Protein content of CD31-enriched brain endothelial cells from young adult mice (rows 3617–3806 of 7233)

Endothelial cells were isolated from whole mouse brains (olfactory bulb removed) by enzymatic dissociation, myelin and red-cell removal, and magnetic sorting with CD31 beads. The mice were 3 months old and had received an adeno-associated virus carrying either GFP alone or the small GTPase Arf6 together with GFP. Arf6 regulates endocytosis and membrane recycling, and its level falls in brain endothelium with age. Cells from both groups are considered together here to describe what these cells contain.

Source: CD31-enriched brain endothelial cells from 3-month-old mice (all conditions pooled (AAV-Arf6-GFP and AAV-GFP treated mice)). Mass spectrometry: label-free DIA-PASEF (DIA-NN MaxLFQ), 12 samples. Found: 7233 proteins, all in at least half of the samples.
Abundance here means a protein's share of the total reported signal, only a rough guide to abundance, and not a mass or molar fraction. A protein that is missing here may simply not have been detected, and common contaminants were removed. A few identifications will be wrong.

3617. Adi1 [Q99JT9] | 30 ppm
3618. Pmpcb [Q9CXT8] | 30 ppm
3619. Rragc [Q99K70] | 30 ppm
3620. Lnpk [Q7TQ95] | 30 ppm
3621. Skt [A2AQ25] | 30 ppm
3622. Fbxl20 [Q9CZV8] | 30 ppm
3623. Ano6 [Q6P9J9] | 30 ppm
3624. Frmpd3 [A0A140LIW3] | 30 ppm, seen in 6 of 12
3625. Slc6a9 [P28571] | 30 ppm
3626. Zcchc8 [Q9CYA6] | 30 ppm
3627. Fibp [Q9JI19] | 30 ppm
3628. Afap1l2 [Q5DTU0] | 30 ppm
3629. Stam2 [O88811] | 30 ppm
3630. Ahctf1 [Q8CJF7] | 30 ppm
3631. Cyp2j6 [O54750] | 30 ppm
3632. Dhx38 [Q80X98] | 30 ppm
3633. Ddx50 [Q99MJ9] | 30 ppm
3634. Pnpo [Q91XF0] | 30 ppm
3635. Commd5 [Q8R395] | 30 ppm
3636. Ndufaf6 [A2AIL4] | 30 ppm
3637. Znf207 [Q9JMD0] | 30 ppm
3638. Plcg2 [Q8CIH5] | 30 ppm
3639. Uck1 [P52623] | 30 ppm
3640. Mark3 [Q03141] | 30 ppm
3641. Rbp2 [Q08652] | 30 ppm
3642. Gmpr2 [Q99L27] | 30 ppm
3643. Terf2 [O35144] | 30 ppm
3644. Xrcc6 [P23475] | 30 ppm
3645. Cers2 [Q924Z4] | 29 ppm
3646. Brk1 [Q91VR8] | 29 ppm
3647. Eif1ax [Q8BMJ3] | 29 ppm
3648. Trappc13 [Q3TIR1] | 29 ppm, seen in 11 of 12
3649. Oard1 [Q8R5F3] | 29 ppm
3650. Mtmr6 [Q8VE11] | 29 ppm
3651. Crnkl1 [P63154] | 29 ppm
3652. Unc119b [Q8C4B4] | 29 ppm
3653. Ap1s1 [P61967] | 29 ppm
3654. Xab2 [Q9DCD2] | 29 ppm
3655. Prepl [Q8C167] | 29 ppm
3656. Bcas2 [Q9D287] | 29 ppm
3657. Mrpl15 [Q9CPR5] | 29 ppm
3658. Selenoi [Q80TA1] | 29 ppm
3659. Kank4 [Q6P9J5] | 29 ppm
3660. Gmppa [Q922H4] | 29 ppm
3661. Zc2hc1a [Q8BJH1] | 29 ppm
3662. Wdr45b [Q9CR39] | 29 ppm
3663. Tmem147 [Q9CQG6] | 29 ppm
3664. Rapgef3 [Q8VCC8] | 29 ppm
3665. Ppp1r21 [Q3TDD9] | 29 ppm
3666. Txndc15 [Q6P6J9] | 29 ppm
3667. Plod3 [Q9R0E1] | 29 ppm
3668. Xrn2 [Q9DBR1] | 29 ppm
3669. Abcd1 [P48410] | 29 ppm
3670. Prkd2 [Q8BZ03] | 29 ppm
3671. Pttg1ip [Q8R143] | 29 ppm
3672. Arrb1 [Q8BWG8] | 29 ppm
3673. Nelfe [P19426] | 29 ppm
3674. Cdc23 [Q8BGZ4] | 29 ppm
3675. Mpv17 [P19258] | 29 ppm
3676. Ngef [Q8CHT1] | 29 ppm
3677. Q8VE95, UPF0598 protein C8orf82 homolog | 29 ppm
3678. Hdac6 [Q9Z2V5] | 29 ppm
3679. Pacsin1 [Q61644] | 29 ppm
3680. Slc25a46 [Q9CQS4] | 29 ppm
3681. Rogdi [Q3TDK6] | 29 ppm
3682. Ces2g [E9PV38] | 29 ppm
3683. Stx5 [Q8K1E0] | 29 ppm
3684. Mrs2 [Q5NCE8] | 29 ppm
3685. Mrpl46 [Q9EQI8] | 29 ppm
3686. St6galnac2 [P70277] | 29 ppm
3687. Rab23 [P35288] | 29 ppm
3688. Nagk [Q9QZ08] | 29 ppm
3689. Man1b1 [A2AJ15] | 29 ppm
3690. Ano1 [Q8BHY3] | 29 ppm
3691. Ces1d [Q8VCT4] | 29 ppm
3692. Eif2ak2 [Q03963] | 29 ppm
3693. Kat7 [Q5SVQ0] | 29 ppm
3694. Ca5b [Q9QZA0] | 29 ppm
3695. Ubxn7 [Q6P5G6] | 29 ppm
3696. Chchd5 [Q9CQP3] | 29 ppm
3697. Mcrip1 [Q3UGS4] | 29 ppm
3698. Scn2b [Q56A07] | 29 ppm, seen in 9 of 12
3699. Tmem165 [P52875] | 29 ppm
3700. Ccdc91 [Q9D8L5] | 29 ppm
3701. Atp6v1g2 [Q9WTT4] | 29 ppm
3702. Rbfox2 [Q8BP71] | 29 ppm
3703. She [Q8BSD5] | 29 ppm
3704. Mical1 [Q8VDP3] | 29 ppm
3705. Gfpt1 [P47856] | 29 ppm
3706. Elmo2 [Q8BHL5] | 29 ppm
3707. Gsto1 [O09131] | 29 ppm
3708. Reep2 [Q8VCD6] | 29 ppm
3709. Fads3 [Q9JJE7] | 29 ppm
3710. Map2k4 [P47809] | 29 ppm
3711. Fam91a1 [Q3UVG3] | 29 ppm
3712. Sipa1l2 [Q80TE4] | 29 ppm
3713. Vrk3 [Q8K3G5] | 29 ppm
3714. Tes [P47226] | 29 ppm
3715. Plaat3 [Q8R3U1] | 29 ppm
3716. Afg1l [Q3V384] | 29 ppm
3717. Rpl36 [P47964] | 29 ppm
3718. Gla [P51569] | 29 ppm
3719. Col4a2 [P08122] | 28 ppm
3720. Atp9a [O70228] | 28 ppm
3721. Sdhaf2 [Q8C6I2] | 28 ppm
3722. Dpp4 [P28843] | 28 ppm
3723. Ankrd13a [Q80UP5] | 28 ppm
3724. Faah [O08914] | 28 ppm
3725. Tmem167a [Q9CR64] | 28 ppm
3726. Ints11 [Q9CWS4] | 28 ppm
3727. Gdap1 [O88741] | 28 ppm
3728. Arfrp1 [Q8BXL7] | 28 ppm
3729. Tnpo2 [Q99LG2] | 28 ppm
3730. Drg2 [Q9QXB9] | 28 ppm
3731. Ppcs [Q8VDG5] | 28 ppm
3732. Sh3kbp1 [Q8R550] | 28 ppm
3733. Tor1a [Q9ER39] | 28 ppm
3734. Ugt1a6 [Q64435] | 28 ppm
3735. Dhx16 [G3X8X0] | 28 ppm
3736. Slc35b2 [Q91ZN5] | 28 ppm
3737. Rbx1 [P62878] | 28 ppm
3738. Hars2 [Q99KK9] | 28 ppm
3739. Nfib [P97863] | 28 ppm
3740. Tmco1 [Q921L3] | 28 ppm
3741. Dipk1a [Q9D6I7] | 28 ppm
3742. Cep43 [Q66JX5] | 28 ppm
3743. H2-Q4 [Q8HWB2] | 28 ppm
3744. Adcy6 [Q01341] | 28 ppm
3745. Hs2st1 [Q8R3H7] | 28 ppm
3746. Magi3 [Q9EQJ9] | 28 ppm
3747. Gabra6 [P16305] | 28 ppm
3748. Commd2 [Q8BXC6] | 28 ppm
3749. Mboat2 [Q8R3I2] | 28 ppm
3750. Trmu [Q9DAT5] | 28 ppm
3751. Golim4 [Q8BXA1] | 28 ppm
3752. Ppfia3 [P60469] | 28 ppm
3753. Vps28 [Q9D1C8] | 28 ppm
3754. Dsg2 [O55111] | 28 ppm
3755. Cnn2 [Q08093] | 28 ppm
3756. Stxbp5 [Q8K400] | 28 ppm
3757. Otud7b [B2RUR8] | 28 ppm
3758. Ppil1 [Q9D0W5] | 28 ppm
3759. Tmem87b [Q8BKU8] | 28 ppm, seen in 10 of 12
3760. Sh3bp4 [Q921I6] | 28 ppm
3761. Mrpl37 [Q921S7] | 28 ppm
3762. Sptlc1 [O35704] | 28 ppm
3763. Maip1 [Q8BHE8] | 28 ppm
3764. Setd3 [Q91WC0] | 28 ppm
3765. Map4k3 [Q99JP0] | 28 ppm
3766. Thumpd1 [Q99J36] | 28 ppm
3767. Top2a/Top2b [Q01320] | 28 ppm
3768. Cand2 [Q6ZQ73] | 28 ppm
3769. Slc35a2 [Q9R0M8] | 28 ppm
3770. Cstf2t [Q8C7E9] | 28 ppm, seen in 11 of 12
3771. Chchd10 [Q7TNL9] | 28 ppm
3772. Tmem186 [Q9CR76] | 28 ppm
3773. Syvn1 [Q9DBY1] | 28 ppm
3774. Cdk11b [P24788] | 27 ppm
3775. Lama5 [Q61001] | 27 ppm
3776. Galt [Q03249] | 27 ppm
3777. Lmbrd1 [Q8K0B2] | 27 ppm, seen in 9 of 12
3778. Peak1 [Q69Z38] | 27 ppm
3779. Gramd1b [Q80TI0] | 27 ppm
3780. Tmem135 [Q9CYV5] | 27 ppm
3781. Vps18 [Q8R307] | 27 ppm
3782. Mtmr9 [Q9Z2D0] | 27 ppm
3783. SWISS-PROT:P00711 [CON142] | 27 ppm
3784. Gtf3c3 [Q3TMP1] | 27 ppm
3785. Lrrc36 [Q3V0M2] | 27 ppm
3786. Naa10 [Q9QY36] | 27 ppm
3787. Aif1l [Q9EQX4] | 27 ppm
3788. Gldc [Q91W43] | 27 ppm
3789. Thoc3 [Q8VE80] | 27 ppm
3790. Ttc9c [Q810A3] | 27 ppm
3791. Bmx [P97504] | 27 ppm
3792. Vps13a [Q5H8C4] | 27 ppm
3793. Mrpl3 [Q99N95] | 27 ppm
3794. Fut8 [Q9WTS2] | 27 ppm
3795. Lrch3 [Q8BVU0] | 27 ppm
3796. Engase [Q8BX80] | 27 ppm
3797. Fndc3a [Q8BX90] | 27 ppm
3798. Slc20a2 [Q80UP8] | 27 ppm
3799. Tor1aip2 [Q8BYU6] | 27 ppm
3800. Mrps5 [Q99N87] | 27 ppm
3801. Dip2b [Q3UH60] | 27 ppm
3802. Rbm7 [Q9CQT2] | 27 ppm
3803. Anapc2 [Q8BZQ7] | 27 ppm
3804. Rab22a [P35285] | 27 ppm
3805. Dmxl1 [Q6PNC0] | 27 ppm
3806. Lmf1 [Q3U3R4] | 27 ppm